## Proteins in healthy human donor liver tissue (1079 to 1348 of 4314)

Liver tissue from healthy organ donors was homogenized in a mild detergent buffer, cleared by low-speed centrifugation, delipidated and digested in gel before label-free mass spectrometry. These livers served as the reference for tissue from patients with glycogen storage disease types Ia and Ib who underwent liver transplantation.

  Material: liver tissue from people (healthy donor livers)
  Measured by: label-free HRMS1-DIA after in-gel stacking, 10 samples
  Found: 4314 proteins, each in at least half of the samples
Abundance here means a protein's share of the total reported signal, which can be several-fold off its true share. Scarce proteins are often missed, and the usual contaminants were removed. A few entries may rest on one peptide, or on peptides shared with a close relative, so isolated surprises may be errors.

1079. EIF3M, Eukaryotic translation initiation factor 3 subunit M [120 ppm]
1080. EIF2S3, Eukaryotic translation initiation factor 2 subunit 3 [120 ppm]
1081. STOML2, Stomatin-like protein 2, mitochondrial [120 ppm]
1082. HNRNPM, Heterogeneous nuclear ribonucleoprotein M [120 ppm]
1083. ARL8A, ADP-ribosylation factor-like protein 8A [120 ppm]
1084. MAGOH/MAGOHB, Protein mago nashi homolog [120 ppm]
1085. GPR89A/GPR89B, Golgi pH regulator A [120 ppm]
1086. GABPA, GA-binding protein alpha chain [120 ppm]
1087. SDHD, Succinate dehydrogenase [ubiquinone] cytochrome b small subunit, mitochondrial [120 ppm]
1088. ACSS2, Acetyl-coenzyme A synthetase, cytoplasmic [120 ppm]
1089. C1QC, Complement C1q subcomponent subunit C [120 ppm]
1090. ARL1, ADP-ribosylation factor-like protein 1 [120 ppm]
1091. PRKACB, cAMP-dependent protein kinase catalytic subunit beta [120 ppm]
1092. CBR4, 3-oxoacyl-[acyl-carrier-protein] reductase [120 ppm]
1093. CAV1, Caveolin-1 [120 ppm]
1094. EIF3E, Eukaryotic translation initiation factor 3 subunit E [120 ppm]
1095. LMNB1, Lamin-B1 [120 ppm]
1096. NDUFB4, NADH dehydrogenase [ubiquinone] 1 beta subcomplex subunit 4 [110 ppm]
1097. MGST3, Glutathione S-transferase 3, mitochondrial [110 ppm]
1098. CYP51A1, Lanosterol 14-alpha demethylase [110 ppm]
1099. EIF4E2, Eukaryotic translation initiation factor 4E type 2 [110 ppm]
1100. HEBP1, Heme-binding protein 1 [110 ppm]
1101. ERAP1, Endoplasmic reticulum aminopeptidase 1 [110 ppm]
1102. TIMMDC1, Complex I assembly factor TIMMDC1, mitochondrial [110 ppm]
1103. OCIAD1, OCIA domain-containing protein 1 [110 ppm]
1104. PTPN6, Tyrosine-protein phosphatase non-receptor type 6 [110 ppm]
1105. SRSF2/SRSF8, Serine/arginine-rich splicing factor 2 [110 ppm]
1106. ACADL, Long-chain specific acyl-CoA dehydrogenase, mitochondrial [110 ppm]
1107. UMPS, Uridine 5'-monophosphate synthase [110 ppm]
1108. NSDHL, Sterol-4-alpha-carboxylate 3-dehydrogenase, decarboxylating [110 ppm]
1109. COL18A1, Collagen alpha-1(XVIII) chain [110 ppm]
1110. RPS24, Small ribosomal subunit protein eS24 [110 ppm]
1111. PLPBP, Pyridoxal phosphate homeostasis protein [110 ppm]
1112. CALD1, Caldesmon [110 ppm]
1113. RPS21, Small ribosomal subunit protein eS21 [110 ppm]
1114. AP1M1, AP-1 complex subunit mu-1 [110 ppm]
1115. AP1G1, AP-1 complex subunit gamma-1 [110 ppm]
1116. HNRNPF, Heterogeneous nuclear ribonucleoprotein F [110 ppm]
1117. ITGB5, Integrin beta-5 [110 ppm]
1118. GGCT, Gamma-glutamylcyclotransferase [110 ppm]
1119. PSMD1, 26S proteasome non-ATPase regulatory subunit 1 [110 ppm]
1120. DSTN, Destrin [110 ppm]
1121. PSMD8, 26S proteasome non-ATPase regulatory subunit 8 [110 ppm]
1122. AFG3L2, Mitochondrial inner membrane m-AAA protease component AFG3L2 [110 ppm]
1123. MAP4K4, Mitogen-activated protein kinase kinase kinase kinase 4 [110 ppm]
1124. TPM3, Tropomyosin alpha-3 chain [110 ppm]
1125. DAZAP1, DAZ-associated protein 1 [110 ppm]
1126. OPLAH, 5-oxoprolinase [110 ppm]
1127. CA1, Carbonic anhydrase 1 [110 ppm]
1128. TXN2, Thioredoxin, mitochondrial [110 ppm]
1129. GMPPB, Mannose-1-phosphate guanylyltransferase catalytic subunit beta [110 ppm]
1130. GALNT2, Polypeptide N-acetylgalactosaminyltransferase 2 [110 ppm]
1131. USP14, Ubiquitin carboxyl-terminal hydrolase 14 [110 ppm]
1132. SAMHD1, Deoxynucleoside triphosphate triphosphohydrolase SAMHD1 [110 ppm]
1133. PLAA, Phospholipase A-2-activating protein [110 ppm]
1134. NDUFB3, NADH dehydrogenase [ubiquinone] 1 beta subcomplex subunit 3 [110 ppm]
1135. DHTKD1, 2-oxoadipate dehydrogenase complex component E1 [110 ppm]
1136. SAMM50, Sorting and assembly machinery component 50 homolog [110 ppm]
1137. VAT1, Synaptic vesicle membrane protein VAT-1 homolog [110 ppm]
1138. AGT, Angiotensinogen [110 ppm]
1139. SEC22B, Vesicle-trafficking protein SEC22b [110 ppm]
1140. DPM1, Dolichol-phosphate mannosyltransferase subunit 1 [110 ppm]
1141. PSME2, Proteasome activator complex subunit 2 [110 ppm]
1142. PGAM5, Serine/threonine-protein phosphatase PGAM5, mitochondrial [110 ppm]
1143. FARP1, FERM, ARHGEF and pleckstrin domain-containing protein 1 [110 ppm]
1144. ANXA11, Annexin A11 [110 ppm]
1145. CRYM, Ketimine reductase mu-crystallin [110 ppm]
1146. PLBD1, Phospholipase B-like 1 [110 ppm]
1147. SEC13, Protein SEC13 homolog [110 ppm]
1148. FLOT2, Flotillin-2 [110 ppm]
1149. SSB, Lupus La protein [110 ppm]
1150. BPNT1, 3'(2'),5'-bisphosphate nucleotidase 1 [110 ppm]
1151. EIF2S2, Eukaryotic translation initiation factor 2 subunit 2 [110 ppm]
1152. MIDEAS, Mitotic deacetylase-associated SANT domain protein [110 ppm]
1153. HMOX1, Heme oxygenase 1 [100 ppm]
1154. FBN1, Fibrillin-1 [100 ppm]
1155. IDH3A, Isocitrate dehydrogenase [NAD] subunit alpha, mitochondrial [100 ppm]
1156. CAVIN1, Caveolae-associated protein 1 [100 ppm]
1157. GGCX, Vitamin K-dependent gamma-carboxylase [100 ppm]
1158. DIABLO, Diablo IAP-binding mitochondrial protein [100 ppm]
1159. G3BP1, Ras GTPase-activating protein-binding protein 1 [100 ppm]
1160. STT3B, Dolichyl-diphosphooligosaccharide--protein glycosyltransferase subunit STT3B [100 ppm]
1161. PON1, Serum paraoxonase/arylesterase 1 [100 ppm]
1162. ASPH, Aspartyl/asparaginyl beta-hydroxylase [100 ppm]
1163. EWSR1, RNA-binding protein EWS [100 ppm]
1164. HARS1, Histidine--tRNA ligase, cytoplasmic [100 ppm]
1165. APRT, Adenine phosphoribosyltransferase [100 ppm]
1166. MPI, Mannose-6-phosphate isomerase [100 ppm]
1167. BZW1, eIF5-mimic protein 2 [100 ppm]
1168. DDX17, Probable ATP-dependent RNA helicase DDX17 [100 ppm]
1169. TXNRD2, Thioredoxin reductase 2, mitochondrial [100 ppm]
1170. LRP1, Prolow-density lipoprotein receptor-related protein 1 [100 ppm]
1171. RPL37A, Large ribosomal subunit protein eL43 [100 ppm]
1172. SSBP1, Single-stranded DNA-binding protein, mitochondrial [100 ppm]
1173. TM9SF2, Transmembrane 9 superfamily member 2 [100 ppm]
1174. OLA1, Obg-like ATPase 1 [100 ppm]
1175. IMPDH2, Inosine-5'-monophosphate dehydrogenase 2 [100 ppm]
1176. PTPA, Serine/threonine-protein phosphatase 2A activator [100 ppm]
1177. REEP5, Receptor expression-enhancing protein 5 [100 ppm]
1178. GAPVD1, GTPase-activating protein and VPS9 domain-containing protein 1 [100 ppm]
1179. SNRPD1, Small nuclear ribonucleoprotein Sm D1 [100 ppm]
1180. MYLK, Myosin light chain kinase, smooth muscle [99 ppm]
1181. TRMT10C, tRNA methyltransferase 10 homolog C [99 ppm]
1182. UFL1, E3 UFM1-protein ligase 1 [99 ppm]
1183. AMT, Aminomethyltransferase, mitochondrial [99 ppm]
1184. C9, Complement component C9 [99 ppm]
1185. FSCN1, Fascin [99 ppm]
1186. NDUFA6, NADH dehydrogenase [ubiquinone] 1 alpha subcomplex subunit 6 [99 ppm]
1187. AADAT, Kynurenine/alpha-aminoadipate aminotransferase, mitochondrial [99 ppm]
1188. GMPPA, Mannose-1-phosphate guanylyltransferase regulatory subunit alpha [98 ppm]
1189. TRIM25, E3 ubiquitin/ISG15 ligase TRIM25 [98 ppm]
1190. RAB10, Ras-related protein Rab-10 [98 ppm]
1191. EIF3I, Eukaryotic translation initiation factor 3 subunit I [98 ppm]
1192. RAP1A, Ras-related protein Rap-1A [98 ppm]
1193. EIF3K, Eukaryotic translation initiation factor 3 subunit K [97 ppm]
1194. GBF1, Golgi-specific brefeldin A-resistance guanine nucleotide exchange factor 1 [97 ppm]
1195. YARS1, Tyrosine--tRNA ligase, cytoplasmic [97 ppm]
1196. AMBP, Protein AMBP [96 ppm]
1197. SERPINB8, Serpin B8 [96 ppm]
1198. COTL1, Coactosin-like protein [96 ppm]
1199. PON2, Serum paraoxonase/arylesterase 2 [96 ppm]
1200. ZMPSTE24, CAAX prenyl protease 1 homolog [96 ppm]
1201. PHKA2, Phosphorylase b kinase regulatory subunit alpha, liver isoform [95 ppm]
1202. CFB, Complement factor B [95 ppm]
1203. CLUH, Clustered mitochondria protein homolog [95 ppm]
1204. PDZK1, Na(+)/H(+) exchange regulatory cofactor NHE-RF3 [95 ppm]
1205. CACYBP, Calcyclin-binding protein [95 ppm]
1206. CMAS, N-acylneuraminate cytidylyltransferase [95 ppm]
1207. TIMM44, Mitochondrial import inner membrane translocase subunit TIM44 [95 ppm]
1208. GSPT1, Eukaryotic peptide chain release factor GTP-binding subunit ERF3A [95 ppm]
1209. GART, Trifunctional purine biosynthetic protein adenosine-3 [94 ppm]
1210. MACROH2A1, Core histone macro-H2A.1 [94 ppm]
1211. HSPH1, Heat shock protein 105 kDa [94 ppm]
1212. CD163, Scavenger receptor cysteine-rich type 1 protein M130 [94 ppm]
1213. ATP6V1E1, V-type proton ATPase subunit E 1 [94 ppm]
1214. HSD17B8, (3R)-3-hydroxyacyl-CoA dehydrogenase [94 ppm]
1215. POLDIP2, Polymerase delta-interacting protein 2 [94 ppm]
1216. EIF1AX, Eukaryotic translation initiation factor 1A, X-chromosomal [93 ppm]
1217. PSMD5, 26S proteasome non-ATPase regulatory subunit 5 [93 ppm]
1218. PSMB8, Proteasome subunit beta type-8 [93 ppm]
1219. ATAD3A, ATPase family AAA domain-containing protein 3A [93 ppm]
1220. HPRT1, Hypoxanthine-guanine phosphoribosyltransferase [93 ppm]
1221. SETX, Probable helicase senataxin [92 ppm]
1222. PTRH2, Peptidyl-tRNA hydrolase 2, mitochondrial [92 ppm]
1223. PMPCB, Mitochondrial-processing peptidase subunit beta [92 ppm]
1224. ASAH1, Acid ceramidase [92 ppm]
1225. TPMT, Thiopurine S-methyltransferase [92 ppm]
1226. DNPH1, 5-hydroxymethyl-dUMP N-hydrolase [92 ppm]
1227. CYP2C19, Cytochrome P450 2C19 [92 ppm]
1228. TGFBI, Transforming growth factor-beta-induced protein ig-h3 [92 ppm]
1229. AP2S1, AP-2 complex subunit sigma [92 ppm]
1230. GLB1, Beta-galactosidase [92 ppm]
1231. U2AF2, Splicing factor U2AF 65 kDa subunit [92 ppm]
1232. TOP1, DNA topoisomerase 1 [92 ppm]
1233. SRSF3, Serine/arginine-rich splicing factor 3 [92 ppm]
1234. ANP32A, Acidic leucine-rich nuclear phosphoprotein 32 family member A [92 ppm]
1235. ATP6V1B2, V-type proton ATPase subunit B, brain isoform [91 ppm]
1236. TTLL12, Tubulin--tyrosine ligase-like protein 12 [91 ppm]
1237. PLG, Plasminogen [91 ppm]
1238. USP24, Ubiquitin carboxyl-terminal hydrolase 24 [91 ppm]
1239. ARMT1, Damage-control phosphatase ARMT1 [91 ppm]
1240. COASY, Bifunctional coenzyme A synthase [91 ppm]
1241. CTNNA2, Catenin alpha-2 [91 ppm]
1242. GNPNAT1, Glucosamine 6-phosphate N-acetyltransferase [91 ppm]
1243. IYD, Iodotyrosine deiodinase 1 [91 ppm]
1244. TWF1, Twinfilin-1 [91 ppm]
1245. NDUFS5, NADH dehydrogenase [ubiquinone] iron-sulfur protein 5 [91 ppm]
1246. MYL12B/MYL12A, Myosin regulatory light chain 12B [91 ppm]
1247. TMX2, Thioredoxin-related transmembrane protein 2 [91 ppm]
1248. SPCS3, Signal peptidase complex subunit 3 [90 ppm]
1249. RPS15, Small ribosomal subunit protein uS19 [90 ppm]
1250. GSTT2/GSTT2B, Glutathione S-transferase theta-2 [90 ppm]
1251. LIPA, Lysosomal acid lipase/cholesteryl ester hydrolase [90 ppm]
1252. SSH3, Protein phosphatase Slingshot homolog 3 [90 ppm]
1253. DLAT, Dihydrolipoyllysine-residue acetyltransferase component of pyruvate dehydrogenase complex, mitochondrial [90 ppm]
1254. HNRNPAB, Heterogeneous nuclear ribonucleoprotein A/B [90 ppm]
1255. GRPEL1, GrpE protein homolog 1, mitochondrial [90 ppm]
1256. P0DOX7, Immunoglobulin kappa light chain [89 ppm]
1257. NDUFV2, NADH dehydrogenase [ubiquinone] flavoprotein 2, mitochondrial [89 ppm]
1258. HDAC2, Histone deacetylase 2 [89 ppm]
1259. GSN, Gelsolin [89 ppm]
1260. TRIQK, Triple QxxK/R motif-containing protein [89 ppm]
1261. PTPRC, Receptor-type tyrosine-protein phosphatase C [89 ppm]
1262. A1BG, Alpha-1B-glycoprotein [89 ppm]
1263. TMBIM6, Bax inhibitor 1 [88 ppm]
1264. RAD23B, UV excision repair protein RAD23 homolog B [88 ppm]
1265. MCTS1, Malignant T-cell-amplified sequence 1 [88 ppm]
1266. NMT1, Glycylpeptide N-tetradecanoyltransferase 1 [88 ppm]
1267. ACAD9, Complex I assembly factor ACAD9, mitochondrial [88 ppm]
1268. DDX6, Probable ATP-dependent RNA helicase DDX6 [88 ppm]
1269. SLC22A1, Solute carrier family 22 member 1 [88 ppm]
1270. HP1BP3, Heterochromatin protein 1-binding protein 3 [88 ppm]
1271. SEC63, Translocation protein SEC63 homolog [87 ppm]
1272. EIF3F, Eukaryotic translation initiation factor 3 subunit F [87 ppm]
1273. EIF4A3, Eukaryotic initiation factor 4A-III [87 ppm]
1274. GPX2, Glutathione peroxidase 2 [87 ppm]
1275. NDUFA2, NADH dehydrogenase [ubiquinone] 1 alpha subcomplex subunit 2 [87 ppm]
1276. EIF6, Eukaryotic translation initiation factor 6 [87 ppm]
1277. EIF2S1, Eukaryotic translation initiation factor 2 subunit 1 [87 ppm]
1278. AGFG2, Arf-GAP domain and FG repeat-containing protein 2 [87 ppm]
1279. SET, Protein SET [86 ppm]
1280. DECR2, Peroxisomal 2,4-dienoyl-CoA reductase [(3E)-enoyl-CoA-producing] [86 ppm]
1281. NDUFS7, NADH dehydrogenase [ubiquinone] iron-sulfur protein 7, mitochondrial [86 ppm]
1282. IGHA1, Immunoglobulin heavy constant alpha 1 [86 ppm]
1283. VAPB, Vesicle-associated membrane protein-associated protein B/C [86 ppm]
1284. FUS, RNA-binding protein FUS [86 ppm]
1285. TMED5, Transmembrane emp24 domain-containing protein 5 [86 ppm]
1286. RPL38, Large ribosomal subunit protein eL38 [85 ppm]
1287. PSMD14, 26S proteasome non-ATPase regulatory subunit 14 [85 ppm]
1288. COPZ1, Coatomer subunit zeta-1 [85 ppm]
1289. ARSL, Arylsulfatase L [85 ppm]
1290. EHD2, EH domain-containing protein 2 [85 ppm]
1291. SIGMAR1, Sigma non-opioid intracellular receptor 1 [85 ppm]
1292. PSMD4, 26S proteasome non-ATPase regulatory subunit 4 [85 ppm]
1293. EZR, Ezrin [85 ppm]
1294. CNP, 2',3'-cyclic-nucleotide 3'-phosphodiesterase [85 ppm]
1295. TMEM120A, Transmembrane protein 120A [85 ppm]
1296. MOV10, Helicase MOV-10 [84 ppm]
1297. PARVB, Beta-parvin [84 ppm]
1298. PDCD6IP, Programmed cell death 6-interacting protein [84 ppm]
1299. DDX39B, Spliceosome RNA helicase DDX39B [84 ppm]
1300. HEXB, Beta-hexosaminidase subunit beta [84 ppm]
1301. AOC3, Amine oxidase [copper-containing] 3 [84 ppm]
1302. SCARB1, Scavenger receptor class B member 1 [84 ppm]
1303. EEF1A2, Elongation factor 1-alpha 2 [84 ppm]
1304. FLII, Protein flightless-1 homolog [84 ppm]
1305. EEF1B2, Elongation factor 1-beta [84 ppm]
1306. CD14, Monocyte differentiation antigen CD14 [83 ppm]
1307. ACSF2, Medium-chain acyl-CoA ligase ACSF2, mitochondrial [83 ppm]
1308. SF3B2, Splicing factor 3B subunit 2 [83 ppm]
1309. C5, Complement C5 [83 ppm]
1310. IBA57, Iron-sulfur cluster assembly factor IBA57, mitochondrial [83 ppm]
1311. NSF, Vesicle-fusing ATPase [83 ppm]
1312. AHSA1, Activator of 90 kDa heat shock protein ATPase homolog 1 [83 ppm]
1313. HOGA1, 4-hydroxy-2-oxoglutarate aldolase, mitochondrial [83 ppm]
1314. KHDRBS1, KH domain-containing, RNA-binding, signal transduction-associated protein 1 [83 ppm]
1315. EIF1, Eukaryotic translation initiation factor 1 [83 ppm]
1316. PHYH, Phytanoyl-CoA dioxygenase, peroxisomal [82 ppm]
1317. GSDMD, Gasdermin-D [82 ppm]
1318. CAPNS1, Calpain small subunit 1 [82 ppm]
1319. HM13, Signal peptide peptidase [82 ppm]
1320. POFUT1, GDP-fucose protein O-fucosyltransferase 1 [82 ppm]
1321. PRODH2, Hydroxyproline dehydrogenase [82 ppm]
1322. CORO1A, Coronin-1A [82 ppm]
1323. KMO, Kynurenine 3-monooxygenase [82 ppm]
1324. PMVK, Phosphomevalonate kinase [82 ppm]
1325. XYLB, Xylulose kinase [82 ppm]
1326. PSMB5, Proteasome subunit beta type-5 [81 ppm]
1327. CDC37, Hsp90 co-chaperone Cdc37 [81 ppm]
1328. RAB6C, Ras-related protein Rab-6C [81 ppm]
1329. PABPC4, Polyadenylate-binding protein 4 [81 ppm]
1330. EIF2B4, Translation initiation factor eIF2B subunit delta [81 ppm]
1331. GLYCTK, Glycerate kinase [81 ppm]
1332. CPPED1, Serine/threonine-protein phosphatase CPPED1 [81 ppm]
1333. HAO2, 2-Hydroxyacid oxidase 2 [81 ppm]
1334. TMCO1, Calcium load-activated calcium channel [81 ppm]
1335. NSUN2, RNA cytosine C(5)-methyltransferase NSUN2 [81 ppm]
1336. SEC24D, Protein transport protein Sec24D [81 ppm]
1337. IPO5, Importin-5 [80 ppm]
1338. SURF4, Surfeit locus protein 4 [80 ppm]
1339. SF3B1, Splicing factor 3B subunit 1 [80 ppm]
1340. PSMF1, Proteasome inhibitor PI31 subunit [80 ppm]
1341. ATP5MK, ATP synthase F(0) complex subunit k, mitochondrial [80 ppm]
1342. FAM120A, Constitutive coactivator of PPAR-gamma-like protein 1 [80 ppm]
1343. MTCH1, Mitochondrial carrier homolog 1 [80 ppm]
1344. DIAPH1, Protein diaphanous homolog 1 [80 ppm]
1345. PPM1A, Protein phosphatase 1A [80 ppm]
1346. MTDH, Protein LYRIC [80 ppm]
1347. LACTB2, Endoribonuclease LACTB2 [80 ppm]
1348. AGK, Acylglycerol kinase, mitochondrial [79 ppm]